## CCL16 – C-C motif chemokine, Equus caballus

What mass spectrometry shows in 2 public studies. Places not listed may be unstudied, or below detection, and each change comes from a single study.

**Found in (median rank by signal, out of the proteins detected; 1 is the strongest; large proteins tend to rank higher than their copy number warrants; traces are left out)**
  articular cartilage [#120 of 3000 (1 study)]
  deep digital flexor tendon [#1700 of 3900 (1 study)]
  superficial digital flexor tendon [#2500 of 4600 (1 study)]

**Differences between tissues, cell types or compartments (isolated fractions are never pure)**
  deep digital flexor tendon vs common digital extensor tendon — Equus caballus — 2.4× higher (n=19)